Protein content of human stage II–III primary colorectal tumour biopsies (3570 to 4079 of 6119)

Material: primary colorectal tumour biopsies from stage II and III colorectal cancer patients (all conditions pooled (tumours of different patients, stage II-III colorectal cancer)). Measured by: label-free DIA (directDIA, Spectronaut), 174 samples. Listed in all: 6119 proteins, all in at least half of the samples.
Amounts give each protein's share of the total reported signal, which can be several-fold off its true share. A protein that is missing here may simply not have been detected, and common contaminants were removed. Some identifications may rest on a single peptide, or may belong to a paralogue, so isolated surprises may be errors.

3570. MOSPD2 [Q8NHP6] [61 ppm]
3571. COA6 [Q5JTJ3] [61 ppm]
3572. HDHD5 [Q9BXW7] [61 ppm]
3573. LMOD1 [P29536] [61 ppm]
3574. RBM3 [P98179] [61 ppm]
3575. TRIM33 [Q9UPN9] [61 ppm]
3576. TBC1D9B [Q66K14] [61 ppm]
3577. HIP1R [O75146] [61 ppm]
3578. DERA [Q9Y315] [61 ppm]
3579. PPP1R1B [Q9UD71] [61 ppm]
3580. EIF3I [Q13347] [61 ppm]
3581. MGAT2 [Q10469] [61 ppm]
3582. DST [Q03001] [61 ppm]
3583. PRUNE1 [Q86TP1] [61 ppm]
3584. PALS2 [Q9NZW5] [61 ppm]
3585. WASHC2C [Q9Y4E1] [61 ppm]
3586. ZFYVE19 [Q96K21] [61 ppm]
3587. TMEM87A [Q8NBN3] [61 ppm]
3588. RCL1 [Q9Y2P8] [60 ppm]
3589. OC90 [Q02509] [60 ppm]
3590. PI4K2A [Q9BTU6] [60 ppm]
3591. UPF2 [Q9HAU5] [60 ppm]
3592. CNOT10 [Q9H9A5] [60 ppm]
3593. CSRP2 [Q16527] [60 ppm]
3594. COPS6 [Q7L5N1] [60 ppm]
3595. TXLNA [P40222] [60 ppm]
3596. SMPD4 [Q9NXE4] [60 ppm]
3597. NFYC [Q13952] [60 ppm]
3598. IQGAP3 [Q86VI3] [60 ppm]
3599. SQSTM1 [Q13501] [60 ppm]
3600. GADD45GIP1 [Q8TAE8] [60 ppm]
3601. NEXN [Q0ZGT2] [60 ppm]
3602. AGL [P35573] [60 ppm]
3603. STAU2 [Q9NUL3] [60 ppm]
3604. NDUFB8 [O95169] [60 ppm]
3605. STAT6 [P42226] [60 ppm]
3606. FRG1 [Q14331] [60 ppm]
3607. FILIP1L [Q4L180] [60 ppm]
3608. SH3GLB1 [Q9Y371] [60 ppm]
3609. CEL [P19835] [60 ppm]
3610. CLPB [Q9H078] [60 ppm]
3611. NCF1 [P14598] [60 ppm]
3612. MMS19 [Q96T76] [60 ppm]
3613. BIN1 [O00499] [60 ppm]
3614. MTFP1 [Q9UDX5] [60 ppm]
3615. TRAPPC11 [Q7Z392] [60 ppm]
3616. MRPL38 [Q96DV4] [60 ppm]
3617. CCDC6 [Q16204] [60 ppm]
3618. GSTM3 [P21266] [60 ppm]
3619. PHC2 [Q8IXK0] [60 ppm]
3620. PGP [A6NDG6] [60 ppm]
3621. DHRS11 [Q6UWP2] [60 ppm]
3622. GBF1 [Q92538] [60 ppm]
3623. ARHGAP18 [Q8N392] [60 ppm]
3624. ERBB2 [P04626] [60 ppm]
3625. MYCBP [Q99417] [60 ppm]
3626. CRNKL1 [Q9BZJ0] [60 ppm]
3627. TIMM29 [Q9BSF4] [60 ppm]
3628. SRSF4 [Q08170] [60 ppm]
3629. PHLDB1 [Q86UU1] [60 ppm]
3630. PTK2B [Q14289] [60 ppm]
3631. ELMO3 [Q96BJ8] [60 ppm]
3632. NDUFAF3 [Q9BU61] [60 ppm]
3633. WDR75 [Q8IWA0] [60 ppm]
3634. MB21D2 [Q8IYB1] [60 ppm]
3635. GNE [Q9Y223] [59 ppm]
3636. USP8 [P40818] [59 ppm]
3637. CASP10 [Q92851] [59 ppm]
3638. ALG1 [Q9BT22] [59 ppm]
3639. TRIP10 [Q15642] [59 ppm]
3640. CNOT7 [Q9UIV1] [59 ppm]
3641. TMEM106B [Q9NUM4] [59 ppm]
3642. ISOC2 [Q96AB3] [59 ppm]
3643. TTC39A [Q5SRH9] [59 ppm]
3644. NCAPD2 [Q15021] [59 ppm]
3645. PRKACA [P17612] [59 ppm]
3646. YES1 [P07947] [59 ppm]
3647. EPB41L1 [Q9H4G0] [59 ppm]
3648. PATL1 [Q86TB9] [59 ppm]
3649. PLTP [P55058] [59 ppm]
3650. WDR46 [O15213] [59 ppm]
3651. ALOX5 [P09917] [59 ppm]
3652. CD2BP2 [O95400] [59 ppm]
3653. SLC39A14 [Q15043] [59 ppm]
3654. TXLNG [Q9NUQ3] [59 ppm]
3655. TSNAX [Q99598] [59 ppm]
3656. GRHPR [Q9UBQ7] [59 ppm]
3657. FCGR3A [P08637] [59 ppm]
3658. TFB1M [Q8WVM0] [59 ppm]
3659. SOD3 [P08294] [59 ppm]
3660. MED23 [Q9ULK4] [59 ppm]
3661. EVPL [Q92817] [59 ppm]
3662. SRSF6 [Q13247] [59 ppm]
3663. RPP30 [P78346] [59 ppm]
3664. NIT1 [Q86X76] [59 ppm]
3665. SHC1 [P29353] [59 ppm]
3666. RPA3 [P35244] [59 ppm]
3667. KBTBD11 [O94819] [59 ppm]
3668. LGALS8 [O00214] [59 ppm]
3669. UBR5 [O95071] [59 ppm]
3670. NDC1 [Q9BTX1] [59 ppm]
3671. B4GALT5 [O43286] [59 ppm]
3672. FYCO1 [Q9BQS8] [59 ppm]
3673. KPNA4 [O00629] [59 ppm]
3674. EDEM3 [Q9BZQ6] [59 ppm]
3675. HOPX [Q9BPY8] [59 ppm]
3676. PRKCA [P17252] [59 ppm]
3677. EEFSEC [P57772] [59 ppm]
3678. CIRBP [Q14011] [59 ppm]
3679. BCAS2 [O75934] [59 ppm]
3680. SH3YL1 [Q96HL8] [59 ppm]
3681. TINAGL1 [Q9GZM7] [59 ppm]
3682. SHOC2 [Q9UQ13] [59 ppm]
3683. TLN2 [Q9Y4G6] [59 ppm]
3684. ZC3H13 [Q5T200] [59 ppm]
3685. MAP3K7 [O43318] [59 ppm]
3686. TCEAL4 [Q96EI5] [59 ppm]
3687. PRIM2 [P49643] [59 ppm]
3688. KIF23 [Q02241] [58 ppm]
3689. GET4 [Q7L5D6] [58 ppm]
3690. MBD2 [Q9UBB5] [58 ppm]
3691. AKR1B10 [O60218] [58 ppm]
3692. EIF4E2 [O60573] [58 ppm]
3693. FTCD [O95954] [58 ppm]
3694. MRM3 [Q9HC36] [58 ppm]
3695. UBE2D3/UBE2D2 [P61077] [58 ppm]
3696. CTH [P32929] [58 ppm]
3697. COQ8A [Q8NI60] [58 ppm]
3698. RHBDF1 [Q96CC6] [58 ppm]
3699. PDPR [Q8NCN5] [58 ppm]
3700. DPH1 [Q9BZG8] [58 ppm]
3701. RBM28 [Q9NW13] [58 ppm]
3702. TELO2 [Q9Y4R8] [58 ppm]
3703. SMAP2 [Q8WU79] [58 ppm]
3704. EPN1 [Q9Y6I3] [58 ppm]
3705. AMBP [P02760] [58 ppm]
3706. NOL4L [Q96MY1] [58 ppm]
3707. PCBP3 [P57721] [58 ppm]
3708. USP47 [Q96K76] [58 ppm]
3709. GAPVD1 [Q14C86] [58 ppm]
3710. ILVBL [A1L0T0] [58 ppm]
3711. BCL10 [O95999] [58 ppm]
3712. MRPL53 [Q96EL3] [58 ppm]
3713. RBM10 [P98175] [58 ppm]
3714. ANKMY2 [Q8IV38] [58 ppm]
3715. ZCCHC8 [Q6NZY4] [58 ppm]
3716. SMARCA4 [P51532] [58 ppm]
3717. BAIAP2L1 [Q9UHR4] [58 ppm]
3718. THBS2 [P35442] [58 ppm]
3719. CDC123 [O75794] [58 ppm]
3720. MROH1 [Q8NDA8] [58 ppm]
3721. UTP6 [Q9NYH9] [58 ppm]
3722. PSIP1 [O75475] [58 ppm]
3723. HSDL1 [Q3SXM5] [58 ppm]
3724. TP53I3 [Q53FA7] [58 ppm]
3725. PDHX [O00330] [58 ppm]
3726. SIAE [Q9HAT2] [58 ppm]
3727. HAGH [Q16775] [58 ppm]
3728. ZC3H11A [O75152] [58 ppm]
3729. HAX1 [O00165] [58 ppm]
3730. RGS10 [O43665] [58 ppm]
3731. KIF21A [Q7Z4S6] [58 ppm]
3732. PPP2R5C [Q13362] [58 ppm]
3733. WLS [Q5T9L3] [58 ppm]
3734. NMI [Q13287] [57 ppm]
3735. NT5DC1 [Q5TFE4] [57 ppm]
3736. SEPTIN6 [Q14141] [57 ppm]
3737. HNMT [P50135] [57 ppm]
3738. ARHGEF12 [Q9NZN5] [57 ppm]
3739. TMEM192 [Q8IY95] [57 ppm]
3740. ADH6 [P28332] [57 ppm]
3741. THOC6 [Q86W42] [57 ppm]
3742. PPWD1 [Q96BP3] [57 ppm]
3743. C6 [P13671] [57 ppm]
3744. RBBP7 [Q16576] [57 ppm]
3745. POFUT1 [Q9H488] [57 ppm]
3746. PRPF39 [Q86UA1] [57 ppm]
3747. RDH10 [Q8IZV5] [57 ppm]
3748. ALDH3B1 [P43353] [57 ppm]
3749. TMEM30A [Q9NV96] [57 ppm]
3750. LTBP4 [Q8N2S1] [57 ppm]
3751. BCAS3 [Q9H6U6] [57 ppm]
3752. MICAL3 [Q7RTP6] [57 ppm]
3753. ACOT11 [Q8WXI4] [57 ppm]
3754. GSK3A [P49840] [57 ppm]
3755. ABRAXAS2 [Q15018] [57 ppm]
3756. ARHGAP8 [P85298] [57 ppm]
3757. IFITM3 [Q01628] [57 ppm]
3758. POP1 [Q99575] [57 ppm]
3759. ANO6 [Q4KMQ2] [57 ppm]
3760. DDX19B [Q9UMR2] [57 ppm]
3761. WASH6P [Q9NQA3] [57 ppm]
3762. UBR1 [Q8IWV7] [57 ppm]
3763. PSMG2 [Q969U7] [57 ppm]
3764. ZNF622 [Q969S3] [57 ppm]
3765. TOM1 [O60784] [57 ppm]
3766. NAA35 [Q5VZE5] [57 ppm]
3767. NGDN [Q8NEJ9] [57 ppm]
3768. CIAPIN1 [Q6FI81] [57 ppm]
3769. TBK1 [Q9UHD2] [57 ppm]
3770. HINT2 [Q9BX68] [57 ppm]
3771. APOBR [Q0VD83] [57 ppm]
3772. SATB2 [Q9UPW6] [57 ppm]
3773. YARS2 [Q9Y2Z4] [57 ppm]
3774. PAK1 [Q13153] [57 ppm]
3775. POGLUT3 [Q7Z4H8] [57 ppm]
3776. RBM15 [Q96T37] [57 ppm]
3777. PSMB5 [P28074] [57 ppm]
3778. EIF2B5 [Q13144] [57 ppm]
3779. MRPS7 [Q9Y2R9] [57 ppm]
3780. POLD3 [Q15054] [57 ppm]
3781. RMC1 [Q96DM3] [57 ppm]
3782. WRNIP1 [Q96S55] [57 ppm]
3783. INPPL1 [O15357] [57 ppm]
3784. GNG12 [Q9UBI6] [57 ppm]
3785. PUDP [Q08623] [57 ppm]
3786. KDM2A [Q9Y2K7] [57 ppm]
3787. IRF3 [Q14653] [57 ppm]
3788. GRAMD1A [Q96CP6] [57 ppm]
3789. NUP188 [Q5SRE5] [57 ppm]
3790. MGST3 [O14880] [57 ppm]
3791. FKBP8 [Q14318] [57 ppm]
3792. NUMB [P49757] [56 ppm]
3793. MX2 [P20592] [56 ppm]
3794. EPS15L1 [Q9UBC2] [56 ppm]
3795. EXOSC5 [Q9NQT4] [56 ppm]
3796. SUGP2 [Q8IX01] [56 ppm]
3797. RAB4A [P20338] [56 ppm]
3798. RDH14 [Q9HBH5] [56 ppm]
3799. CUX1 [P39880] [56 ppm]
3800. ACOX3 [O15254] [56 ppm]
3801. APOE [P02649] [56 ppm]
3802. ABCD1 [P33897] [56 ppm]
3803. PPIL1 [Q9Y3C6] [56 ppm]
3804. ANAPC4 [Q9UJX5] [56 ppm]
3805. KDM1A [O60341] [56 ppm]
3806. COQ7 [Q99807] [56 ppm]
3807. CPB2 [Q96IY4] [56 ppm]
3808. NEO1 [Q92859] [56 ppm]
3809. OXSM [Q9NWU1] [56 ppm]
3810. DOCK2 [Q92608] [56 ppm]
3811. PPM1F [P49593] [56 ppm]
3812. ENAH [Q8N8S7] [56 ppm]
3813. CDC27 [P30260] [56 ppm]
3814. CTHRC1 [Q96CG8] [56 ppm]
3815. DDX56 [Q9NY93] [56 ppm]
3816. UBLCP1 [Q8WVY7] [56 ppm]
3817. AGFG1 [P52594] [56 ppm]
3818. NUCB2 [P80303] [56 ppm]
3819. SIPA1L3 [O60292] [56 ppm]
3820. ALOX5AP [P20292] [56 ppm]
3821. SQLE [Q14534] [56 ppm]
3822. EML3 [Q32P44] [56 ppm]
3823. AKR1C3 [P42330] [56 ppm]
3824. MGAT5 [Q09328] [56 ppm]
3825. H3C15 [Q71DI3] [56 ppm]
3826. C8B [P07358] [56 ppm]
3827. PTPN2 [P17706] [56 ppm]
3828. FMO5 [P49326] [56 ppm]
3829. ITPR2 [Q14571] [56 ppm]
3830. ZNF326 [Q5BKZ1] [56 ppm]
3831. ERCC2 [P18074] [56 ppm]
3832. CRYZL1 [O95825] [56 ppm]
3833. FASTKD5 [Q7L8L6] [56 ppm]
3834. MPC2 [O95563] [55 ppm]
3835. BACE2 [Q9Y5Z0] [55 ppm]
3836. RIGI [O95786] [55 ppm]
3837. GRSF1 [Q12849] [55 ppm]
3838. PIP4K2C [Q8TBX8] [55 ppm]
3839. DFFA [O00273] [55 ppm]
3840. RSAD2 [Q8WXG1] [55 ppm]
3841. PHKB [Q93100] [55 ppm]
3842. MPRIP [Q6WCQ1] [55 ppm]
3843. CALB1 [P05937] [55 ppm]
3844. PPP2R5E [Q16537] [55 ppm]
3845. XAB2 [Q9HCS7] [55 ppm]
3846. GPC1 [P35052] [55 ppm]
3847. KHDRBS3 [O75525] [55 ppm]
3848. ACSM3 [Q53FZ2] [55 ppm]
3849. POLR2A [P24928] [55 ppm]
3850. ATPAF1 [Q5TC12] [55 ppm]
3851. NEK9 [Q8TD19] [55 ppm]
3852. PLEKHA2 [Q9HB19] [55 ppm]
3853. MFF [Q9GZY8] [55 ppm]
3854. ZDHHC20 [Q5W0Z9] [55 ppm]
3855. ACAD10 [Q6JQN1] [55 ppm]
3856. GSTT1 [P30711] [55 ppm]
3857. F3 [P13726] [55 ppm]
3858. PAXX [Q9BUH6] [55 ppm]
3859. METTL1 [Q9UBP6] [55 ppm]
3860. DDX52 [Q9Y2R4] [55 ppm]
3861. AIDA [Q96BJ3] [55 ppm]
3862. UTP15 [Q8TED0] [55 ppm]
3863. SLC26A3 [P40879] [55 ppm]
3864. STX5 [Q13190] [55 ppm]
3865. UBE4B [O95155] [55 ppm]
3866. ZDHHC13 [Q8IUH4] [55 ppm]
3867. CREG1 [O75629] [55 ppm]
3868. SNX27 [Q96L92] [55 ppm]
3869. SMARCC2 [Q8TAQ2] [55 ppm]
3870. SLC35D2 [Q76EJ3] [55 ppm]
3871. TRNT1 [Q96Q11] [55 ppm]
3872. SKIC2 [Q15477] [55 ppm]
3873. APOC2 [P02655] [54 ppm]
3874. HMOX1 [P09601] [54 ppm]
3875. DOCK10 [Q96BY6] [54 ppm]
3876. PCYT2 [Q99447] [54 ppm]
3877. CSTF1 [Q05048] [54 ppm]
3878. NDUFB6 [O95139] [54 ppm]
3879. RPTOR [Q8N122] [54 ppm]
3880. ATP8A1 [Q9Y2Q0] [54 ppm]
3881. APOOL [Q6UXV4] [54 ppm]
3882. EXOSC3 [Q9NQT5] [54 ppm]
3883. CRYM [Q14894] [54 ppm]
3884. MBOAT7 [Q96N66] [54 ppm]
3885. FAM3C [Q92520] [54 ppm]
3886. LONP2 [Q86WA8] [54 ppm]
3887. TMEM160 [Q9NX00] [54 ppm]
3888. TRMT2A [Q8IZ69] [54 ppm]
3889. RPS6KA1 [Q15418] [54 ppm]
3890. GSPT2 [Q8IYD1] [54 ppm]
3891. PDCD2L [Q9BRP1] [54 ppm]
3892. FCHO2 [Q0JRZ9] [54 ppm]
3893. H3-3A [P84243] [54 ppm]
3894. ANKHD1 [Q8IWZ3] [54 ppm]
3895. VPS37A [Q8NEZ2] [54 ppm]
3896. CPD [O75976] [54 ppm]
3897. BRCC3 [P46736] [54 ppm]
3898. STAM [Q92783] [54 ppm]
3899. FAM83B [Q5T0W9] [54 ppm]
3900. CYGB [Q8WWM9] [54 ppm]
3901. RER1 [O15258] [54 ppm]
3902. SPTA1 [P02549] [54 ppm]
3903. AFTPH [Q6ULP2] [54 ppm]
3904. DNAJC19 [Q96DA6] [54 ppm]
3905. DNAJC7 [Q99615] [54 ppm]
3906. SHKBP1 [Q8TBC3] [54 ppm]
3907. PPP6C [O00743] [54 ppm]
3908. WAS [P42768] [54 ppm]
3909. KNTC1 [P50748] [54 ppm]
3910. LAMC2 [Q13753] [54 ppm]
3911. LRRC1 [Q9BTT6] [54 ppm]
3912. AGO1 [Q9UL18] [54 ppm]
3913. CXorf38 [Q8TB03] [54 ppm]
3914. AMPD3 [Q01432] [54 ppm]
3915. PON1 [P27169] [54 ppm]
3916. BLOC1S1 [P78537] [54 ppm]
3917. SIPA1L1 [O43166] [54 ppm]
3918. CTR9 [Q6PD62] [54 ppm]
3919. TP53I11 [O14683] [54 ppm]
3920. TBC1D8B [Q0IIM8] [54 ppm]
3921. ASDURF [L0R819] [54 ppm]
3922. GNL2 [Q13823] [54 ppm]
3923. FBXO38 [Q6PIJ6] [54 ppm]
3924. RRAGC [Q9HB90] [53 ppm]
3925. SMARCA2 [P51531] [53 ppm]
3926. IL16 [Q14005] [53 ppm]
3927. THOC3 [Q96J01] [53 ppm]
3928. POLR2I [P36954] [53 ppm]
3929. MECR [Q9BV79] [53 ppm]
3930. ATAD2 [Q6PL18] [53 ppm]
3931. CMTR1 [Q8N1G2] [53 ppm]
3932. RFC2 [P35250] [53 ppm]
3933. LHPP [Q9H008] [53 ppm]
3934. PFKFB4 [Q16877] [53 ppm]
3935. TMEM184C [Q9NVA4] [53 ppm]
3936. CPQ [Q9Y646] [53 ppm]
3937. RACGAP1 [Q9H0H5] [53 ppm]
3938. NUP107 [P57740] [53 ppm]
3939. KIF22 [Q14807] [53 ppm]
3940. RPP38 [P78345] [53 ppm]
3941. KHK [P50053] [53 ppm]
3942. PDGFRB [P09619] [53 ppm]
3943. VPS18 [Q9P253] [53 ppm]
3944. PQBP1 [O60828] [53 ppm]
3945. TMEM131 [Q92545] [53 ppm]
3946. TP53RK [Q96S44] [53 ppm]
3947. PARD3 [Q8TEW0] [53 ppm]
3948. CAMSAP3 [Q9P1Y5] [53 ppm]
3949. HEATR6 [Q6AI08] [53 ppm]
3950. VWA1 [Q6PCB0] [53 ppm]
3951. UBE2V2 [Q15819] [53 ppm]
3952. VAMP7 [P51809] [53 ppm]
3953. PURB [Q96QR8] [53 ppm]
3954. ARPIN [Q7Z6K5] [53 ppm]
3955. LIG1 [P18858] [53 ppm]
3956. DDX31 [Q9H8H2] [53 ppm]
3957. FBLIM1 [Q8WUP2] [53 ppm]
3958. HGS [O14964] [53 ppm]
3959. FAF1 [Q9UNN5] [53 ppm]
3960. XRN1 [Q8IZH2] [53 ppm]
3961. LSM1 [O15116] [53 ppm]
3962. JPT1 [Q9UK76] [53 ppm]
3963. VCPIP1 [Q96JH7] [53 ppm]
3964. PTPRK [Q15262] [53 ppm]
3965. NAGLU [P54802] [53 ppm]
3966. PLEKHA6 [Q9Y2H5] [53 ppm]
3967. ZC3H14 [Q6PJT7] [52 ppm]
3968. GBE1 [Q04446] [52 ppm]
3969. NUP160 [Q12769] [52 ppm]
3970. LEMD3 [Q9Y2U8] [52 ppm]
3971. ARG1 [P05089] [52 ppm]
3972. C8A [P07357] [52 ppm]
3973. AKT2 [P31751] [52 ppm]
3974. NT5DC3 [Q86UY8] [52 ppm]
3975. MCFD2 [Q8NI22] [52 ppm]
3976. FBXO7 [Q9Y3I1] [52 ppm]
3977. SLC30A1 [Q9Y6M5] [52 ppm]
3978. VPS4A [Q9UN37] [52 ppm]
3979. GMPR [P36959] [52 ppm]
3980. PIK3C2B [O00750] [52 ppm]
3981. TRMT11 [Q7Z4G4] [52 ppm]
3982. MYO5B [Q9ULV0] [52 ppm]
3983. CEACAM3 [P40198] [52 ppm]
3984. SDAD1 [Q9NVU7] [52 ppm]
3985. FRK [P42685] [52 ppm]
3986. IMUP [Q9GZP8] [52 ppm]
3987. BPHL [Q86WA6] [52 ppm]
3988. DOCK9 [Q9BZ29] [52 ppm]
3989. SMYD5 [Q6GMV2] [52 ppm]
3990. PWP1 [Q13610] [52 ppm]
3991. NCK1 [P16333] [52 ppm]
3992. ITSN1 [Q15811] [52 ppm]
3993. MYG1 [Q9HB07] [52 ppm]
3994. PLEKHA7 [Q6IQ23] [52 ppm]
3995. MRC1 [P22897] [52 ppm]
3996. DHTKD1 [Q96HY7] [52 ppm]
3997. NIPBL [Q6KC79] [52 ppm]
3998. CHAF1B [Q13112] [52 ppm]
3999. ALOX15 [P16050] [52 ppm]
4000. UROD [P06132] [52 ppm]
4001. GLCE [O94923] [52 ppm]
4002. ARHGAP27 [Q6ZUM4] [52 ppm]
4003. PLVAP [Q9BX97] [52 ppm]
4004. ANAPC7 [Q9UJX3] [52 ppm]
4005. KDM5C [P41229] [52 ppm]
4006. SBF1 [O95248] [52 ppm]
4007. EMC2 [Q15006] [52 ppm]
4008. ARHGAP31 [Q2M1Z3] [52 ppm]
4009. TAF9/TAF9B [Q16594] [52 ppm]
4010. PARP12 [Q9H0J9] [52 ppm]
4011. ALAD [P13716] [52 ppm]
4012. MMP12 [P39900] [52 ppm]
4013. KIF2C [Q99661] [52 ppm]
4014. IPO9 [Q96P70] [52 ppm]
4015. COPS7B [Q9H9Q2] [51 ppm]
4016. GATM [P50440] [51 ppm]
4017. ZMYND8 [Q9ULU4] [51 ppm]
4018. CDX1 [P47902] [51 ppm]
4019. PAFAH2 [Q99487] [51 ppm]
4020. MICU2 [Q8IYU8] [51 ppm]
4021. SERPINE2 [P07093] [51 ppm]
4022. UBASH3B [Q8TF42] [51 ppm]
4023. EXOC7 [Q9UPT5] [51 ppm]
4024. KAT8 [Q9H7Z6] [51 ppm]
4025. LSP1 [P33241] [51 ppm]
4026. MPV17 [P39210] [51 ppm]
4027. NEDD4L [Q96PU5] [51 ppm]
4028. NACC1 [Q96RE7] [51 ppm]
4029. MAD1L1 [Q9Y6D9] [51 ppm]
4030. IGLV1-47 [P01700] [51 ppm]
4031. NDUFB3 [O43676] [51 ppm]
4032. UBAP1 [Q9NZ09] [51 ppm]
4033. RAB4B [P61018] [51 ppm]
4034. MPDU1 [O75352] [51 ppm]
4035. TARBP1 [Q13395] [51 ppm]
4036. PMVK [Q15126] [51 ppm]
4037. ANK1 [P16157] [51 ppm]
4038. CMTR2 [Q8IYT2] [51 ppm]
4039. PLA2G15 [Q8NCC3] [51 ppm]
4040. C17orf75 [Q9HAS0] [51 ppm]
4041. GATC [O43716] [51 ppm]
4042. NUBPL [Q8TB37] [51 ppm]
4043. ABHD16A [O95870] [51 ppm]
4044. FMNL2 [Q96PY5] [51 ppm]
4045. MXRA5 [Q9NR99] [51 ppm]
4046. SCARB1 [Q8WTV0] [51 ppm]
4047. GALNT12 [Q8IXK2] [51 ppm]
4048. ASAP1 [Q9ULH1] [51 ppm]
4049. GSTM4 [Q03013] [51 ppm]
4050. POLR1A [O95602] [51 ppm]
4051. DOCK6 [Q96HP0] [51 ppm]
4052. ATG9A [Q7Z3C6] [51 ppm]
4053. JAK1 [P23458] [51 ppm]
4054. ECI2 [O75521] [51 ppm]
4055. INTS4 [Q96HW7] [51 ppm]
4056. KALRN [O60229] [51 ppm]
4057. TMED2 [Q15363] [51 ppm]
4058. CWC22 [Q9HCG8] [51 ppm]
4059. AKR1B1 [P15121] [50 ppm]
4060. MED4 [Q9NPJ6] [50 ppm]
4061. NDUFA12 [Q9UI09] [50 ppm]
4062. MGAM [O43451] [50 ppm]
4063. ERCC3 [P19447] [50 ppm]
4064. DUOX2 [Q9NRD8] [50 ppm]
4065. TBC1D24 [Q9ULP9] [50 ppm]
4066. UBE2J1 [Q9Y385] [50 ppm]
4067. SEPHS2 [Q99611] [50 ppm]
4068. CAMK1D [Q8IU85] [50 ppm]
4069. IFIT1 [P09914] [50 ppm]
4070. MRPL11 [Q9Y3B7] [50 ppm]
4071. ALDH1L2 [Q3SY69] [50 ppm]
4072. ZPR1 [O75312] [50 ppm]
4073. MOB2 [Q70IA6] [50 ppm]
4074. CIB1 [Q99828] [50 ppm]
4075. XDH [P47989] [50 ppm]
4076. FMR1 [Q06787] [50 ppm]
4077. HCK [P08631] [50 ppm]
4078. EIF2B2 [P49770] [50 ppm]
4079. DLG1 [Q12959] [50 ppm]